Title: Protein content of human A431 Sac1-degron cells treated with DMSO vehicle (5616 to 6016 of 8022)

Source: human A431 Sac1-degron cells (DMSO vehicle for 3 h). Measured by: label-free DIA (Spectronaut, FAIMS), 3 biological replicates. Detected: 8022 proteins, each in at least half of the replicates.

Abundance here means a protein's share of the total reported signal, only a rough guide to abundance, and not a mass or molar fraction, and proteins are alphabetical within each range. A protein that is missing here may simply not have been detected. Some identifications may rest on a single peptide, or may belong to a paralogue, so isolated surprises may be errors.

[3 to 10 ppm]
- ABCC5
- ABHD15
- ABHD6
- ACY1
- AFAP1L2
- AGPAT1
- AHCYL2
- AIM2
- AJUBA
- AKR1C3
- AKT1
- AKT2
- ALAS1
- AMDHD2
- ANK3
- ANKRD12
- ANKRD26
- ANKRD27
- ANKRD54
- ANO10
- AP5Z1
- APBA3
- APBB2
- APC2
- ARAP3
- ARHGAP10
- ARHGAP21
- ARHGAP35
- ARHGEF10
- ARHGEF18
- ARL5B
- ARMC9
- ASL
- ASMTL
- ASXL2
- ATAD5
- ATF6
- ATG101
- ATG12
- ATP11C
- ATP6V1F
- BAG5
- BAP1
- BASP1
- BCKDK
- BCR
- BEND3
- BRAP
- BRPF3
- C14orf119
- C1orf174
- C6orf136
- CACHD1
- CACUL1
- CALCOCO2
- CARNMT1
- CASKIN2
- CASP4
- CAV2
- CBX2
- CCDC117
- CD82
- CD99
- CDH2
- CDK16
- CDS2
- CEBPG
- CENATAC
- CENPK
- CEP192
- CEP44
- CEP85
- CEP97
- CEPT1
- CFAP74
- CHMP5
- CLNS1A
- CNNM4
- CNOT11
- CNTLN
- COL12A1
- COMMD2
- COMMD4
- COMMD5
- COPS7B
- DAP
- DCLRE1C
- DCP2
- DCTN5
- DDX11
- DECR2
- DEF6
- DERPC
- DHX32
- DKK1
- DMAC2L
- DMAP1
- DNAJC25
- DOCK6
- DSG1
- DTX2
- DUS2
- ECM1
- EEF2K
- EGLN1
- EIF4E2
- ELF4
- ELK1
- ELL3
- ELOA
- EMC9
- ENO2
- ENTR1
- EPS8L1
- ERI3
- ESCO2
- ESRRA
- ETS1
- FAM107B
- FAM110A
- FAM89A
- FANCA
- FBXL18
- FBXL19
- FBXO22
- FBXO45
- FBXO7
- FERMT2
- FGD4
- FRRS1
- FST
- FURIN
- GALK2
- GAS8
- GEMIN2
- GEMIN7
- GEN1
- GK2
- GLRX2
- GPAM
- GSE1
- GTF2E2
- GTPBP8
- HDGFL3
- HEATR5B
- HIF1AN
- HIKESHI
- HIRIP3
- HMBS
- HMMR
- HUS1
- IFRD1
- IFT140
- IGFBP7
- ILRUN
- INPP1
- IRF3
- ITSN1
- JADE3
- JDP2
- KANK1
- KANSL1
- KANSL2
- KATNA1
- KCTD18
- KIAA0753
- KIAA1191
- KIF16B
- KIF18B
- KIF3A
- KIF3B
- KIRREL1
- KRT19
- KRT24
- KRT34
- LAMTOR5
- LAX1
- LCN2
- LDAF1
- LPIN2
- LRSAM1
- LY75
- LYPLAL1
- LZTR1
- MAGEA13P
- MCRIP1
- MCUR1
- METTL5
- MGA
- MGAT5
- MIEF1
- MIER1
- MILR1
- MLKL
- MMS22L
- MOCOS
- MRPL20
- MSL1
- MT-ND2
- MT1E
- MTHFS
- MTM1
- MTRR
- MVK
- NAAA
- NCKAP5L
- NDUFAF6
- NFXL1
- NHSL1
- NQO2
- NR3C1
- NTHL1
- NUDCD2
- NUDT12
- ODF2
- OFD1
- OSGEPL1
- OSMR
- OSTC
- PAPLN
- PARP12
- PARP2
- PBXIP1
- PCBD1
- PCBP3
- PCLAF
- PDCL
- PDPK1
- PEAK1
- PET117
- PHKG2
- PHLPP1
- PIAS1
- PIAS3
- PIERCE1
- PIGO
- PITX1
- PLD1
- PLEKHA1
- PLEKHA7
- POGK
- POLB
- POLE4
- POM121
- PON3
- PPP1R13B
- PPP1R3D
- PPP2R5A
- PPRC1
- PRKAB1
- PRKD2
- PRR11
- PRR3
- PRSS8
- PTPN3
- PTX3
- PXK
- QSOX1
- RAB27B
- RAB38
- RAB3B
- RABL6
- RALGAPB
- RALGPS2
- RAP2C
- RBCK1
- RBM33
- RECQL5
- RETREG3
- RHBDD1
- RHBDF2
- RHPN2
- RICTOR
- RILPL1
- RIOK1
- RLF
- RMC1
- RMI1
- RMI2
- RNF167
- RNF220
- RPP25L
- RPS6KB1
- RPUSD3
- RUNX2
- RWDD1
- SARAF
- SCOC
- SDSL
- SEC11C
- SEC14L2
- SECTM1
- SEMA3A
- SEMA3C
- SERF2
- SERINC5
- SETX
- SGPP1
- SHANK1
- SHARPIN
- SIAH2
- SIN3B
- SIPA1L3
- SKA3
- SLC25A20
- SLC25A36
- SLC33A1
- SLC35A2
- SLC41A1
- SLC66A3
- SLC67A1
- SLC9A8
- SMAD5
- SMAP1
- SMAP2
- SMDT1
- SMG5
- SMG8
- SMG9
- SMURF1
- SNX17
- SPDL1
- SPTBN5
- SRBD1
- SREK1IP1
- SRGAP2
- SS18L2
- ST7
- STAP2
- STARD3NL
- STON1
- STX3
- STXBP4
- STXBP5
- SUOX
- SURF1
- SYNRG
- TAOK2
- TEFM
- TENT4B
- TEX30
- TFAP2C
- TGFB1
- THADA
- THAP4
- THUMPD2
- TIMM17A
- TJP3
- TLR9
- TM2D2
- TMEM161B
- TMEM186
- TMEM201
- TMEM205
- TMEM222
- TMEM230
- TNFAIP8
- TNFRSF10A
- TOM1L1
- TOMM6
- TPRN
- TRAF2
- TRAF4
- TRAPPC9
- TRIM21
- TRIM38
- TRIM47
- TRIM65
- TSEN15
- TTC38
- TTI2
- TTLL5
- UBE2E1
- UBE2S
- UBN1
- UBOX5
- UEVLD
- UNC50
- UQCC4
- USP22
- USP54
- WDR44
- WDR59
- WDR83
- WDR87
- WIPI2
- XPO6
- YBEY
- YIF1B
- YIPF2
- YIPF4
- ZBTB9
- ZDHHC20
- ZDHHC4
- ZDHHC6
- ZFC3H1
- ZNF24
- ZNF512
- ZNF579
- ZNF768
- ZRSR2